# 10Z-Heptadecenoic acid

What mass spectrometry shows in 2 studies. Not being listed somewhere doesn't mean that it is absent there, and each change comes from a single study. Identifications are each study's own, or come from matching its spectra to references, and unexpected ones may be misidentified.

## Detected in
blood plasma (Homo sapiens)  1 study
RAW264.7 cells (Mus musculus)  1 study
blood plasma (Mus musculus)  1 study

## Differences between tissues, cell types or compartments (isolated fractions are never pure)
Mus musculus blood plasma; portal vein plasma vs cardiac plasma, both on chow diet: 2.7× lower (n=8)